# DNA-binding protein HU-beta (hupB), Citrobacter rodentium [D2TLR6]

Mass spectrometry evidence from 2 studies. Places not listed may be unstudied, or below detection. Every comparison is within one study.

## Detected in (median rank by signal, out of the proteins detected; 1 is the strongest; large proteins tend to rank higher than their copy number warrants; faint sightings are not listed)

- colon epithelium (Mus musculus with Citrobacter rodentium) — no. 4200 of 6300 (1 study)

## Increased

- EpCAM+ colonic epithelial cells sorted from distal colon of C57BL/6 mice | wild-type C. rodentium-attached cells (6 dpi) vs uninfected | 24× (n=3)
- EpCAM+ colonic epithelial cells sorted from distal colon of C57BL/6 mice | CRM12 C. rodentium-attached cells (6 dpi) vs uninfected | 6.8× (n=3)
- EpCAM+ colonic epithelial cells sorted from distal colon of C57BL/6 mice | C. rodentium-attached vs non-attached cells, wild-type infection at 6 dpi | 12× (n=3)
- EpCAM+ colonic epithelial cells sorted from distal colon of C57BL/6 mice | C. rodentium-attached vs non-attached cells, CRM12 infection at 6 dpi | 4.5× (n=3)